## Arabidopsis thaliana At1g32060 Phosphoribulokinase, chloroplastic [P25697]

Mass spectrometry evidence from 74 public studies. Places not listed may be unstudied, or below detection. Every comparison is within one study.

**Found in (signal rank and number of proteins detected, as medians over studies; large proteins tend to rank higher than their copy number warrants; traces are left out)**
leaf epidermis (Arabidopsis thaliana with Fusarium graminearum): #28 of 3600 (1 study)
leaf epidermis: #31 of 3700 (1 study)
shoot: #48 of 4100 (6 studies, 33 to 780)
rosette: #43 of 2500 (5 studies, 28 to 76)
whole plant: #61 of 4600 (5 studies, 56 to 130)
leaf: #49 of 2100 (17 studies, middle half 30 to 58)
seedling (Arabidopsis thaliana with Actinacidiphila cocklensis): #56 of 2400 (1 study)
seedling: #76 of 3900 (20 studies, middle half 38 to 110)
seedling (Arabidopsis thaliana with Actinacidiphila bryophytorum): #61 of 2400 (1 study)
dry seed: #160 of 2800 (1 study)
mature pollen: #600 of 3700 (1 study)
seed: #460 of 1400 (3 studies, 360 to 690)
embryo: #680 of 1900 (1 study)
root: #3100 of 4800 (3 studies, 600 to 5300)

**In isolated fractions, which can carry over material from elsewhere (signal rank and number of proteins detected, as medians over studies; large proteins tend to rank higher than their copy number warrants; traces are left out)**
leaf, ammonium sulfate fraction: #7 of 1300 (1 study)
leaf, soluble fraction: #16 of 2000 (2 studies, 12 to 19)
leaf, apoplastic fluid: #17 of 1300 (1 study)
leaf apoplast, apoplastic fluid (Arabidopsis thaliana with Albugo laibachii): #79 of 2000 (1 study)
leaf, chloroplasts: #67 of 1400 (1 study)
leaf apoplast, apoplastic fluid: #76 of 1400 (2 studies, 73 to 78)
cotyledon, soluble fraction: #87 of 1800 (1 study)
leaf, cell wall: #110 of 2300 (1 study)
leaf, membranes: #200 of 2000 (2 studies, 160 to 240)
leaf apoplast, apoplastic fluid (Arabidopsis thaliana with Albugo candida): #200 of 2000 (1 study)
shoot, thylakoids: #300 of 2600 (1 study)
leaf nuclei, nuclear extract: #270 of 1600 (1 study)
chloroplasts: #630 of 3700 (1 study)
hypocotyl, cytosol: #750 of 2900 (1 study)
seed, monosomes: #1300 of 6300 (1 study)

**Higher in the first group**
seeds of Arabidopsis thaliana Col-0 | 72 h vs 48 h after imbibition | 3.2× (n=3)
seeds of Arabidopsis thaliana accession Cvi-0 vs seeds of Arabidopsis thaliana accession Col-0 | Cvi-0 vs Col-0, imbibed seeds, monosomal fraction | 3× (n=3)
seeds of Arabidopsis thaliana accession Cvi-0 vs seeds of Arabidopsis thaliana accession Col-0 | Cvi-0 vs Col-0, imbibed seeds, polysomal fraction | 2.1× (n=3)
whole seedlings of Arabidopsis thaliana Col-0 grown 3 days in the dark | 24 h white light vs 0 h (etiolated) | 5.7× (n=3)
whole seedlings of Arabidopsis thaliana Col-0 grown 3 days in the dark | 48 h white light vs 0 h (etiolated) | 11× (n=3)
whole seedlings of Arabidopsis thaliana Col-0 grown 3 days in the dark | 72 h white light vs 0 h (etiolated) | 16× (n=3)
whole seedlings of Arabidopsis thaliana Col-0 grown 3 days in the dark | 96 h white light vs 0 h (etiolated) | 17× (n=3)
Arabidopsis thaliana cell suspension cultures | light-grown vs dark-grown | quantified only in light (n=4)

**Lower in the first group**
Arabidopsis thaliana suspension cell cultures | phosphate vs phosphate-starved | 2× (n=4)
Arabidopsis thaliana suspension cell cultures | phosphate vs phosphite | 1.8× (n=4)
seeds of Arabidopsis thaliana Col-0 | 26 h vs 6 h after imbibition | 1.5× (n=3)
seedlings of Arabidopsis thaliana Col-0 | gun1-101 clpc1 double mutant (20 days) vs wild type (11 days) | 2.3× (n=3)
3-day-old Arabidopsis thaliana seedlings | bpg2 mutant with heterozygous uS10c deletion vs wild type | 3.4× (n=3)
seedlings of Arabidopsis thaliana Col-0 | 150 mM NaCl for 2 days vs untreated, in Col-0 | 2× (n=3)
6-day-old Arabidopsis thaliana Col-0 seedlings | lincomycin vs untreated, in Col-0 | 89× (n=3)
6-day-old Arabidopsis thaliana gun1-102 mutant seedlings | lincomycin vs untreated, in gun1-102 mutant | 42× (n=3)
whole Arabidopsis thaliana plants | var1-1 mutant vs wild type, under cold stress at 12 °C | 2× (n=3)
Arabidopsis thaliana Col-0 plants | nitrogen starvation vs control with nitrogen | 2.3× (n=4)
Arabidopsis thaliana plants | nitrogen starvation vs control with nitrogen, in atg5 knockout | 2.9× (n=4)
Arabidopsis thaliana plants | nitrogen starvation vs control with nitrogen, in atg7 knockout | 2.5× (n=4)
Arabidopsis thaliana plants | nitrogen starvation vs control with nitrogen, in atg8 nine-gene mutant | 2.3× (n=4)

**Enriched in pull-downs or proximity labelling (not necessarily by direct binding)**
streptavidin pull-downs from Arabidopsis thaliana seedlings expressing RGA-TurboID vs streptavidin pull-downs from Arabidopsis thaliana seedlings expressing GFP-TurboID | RGA-TurboID pull-down vs GFP-TurboID control | 2.7× (n=3)

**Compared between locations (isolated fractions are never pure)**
Arabidopsis thaliana | purified trichomes vs trichome-depleted leaf | 30× lower (n=4)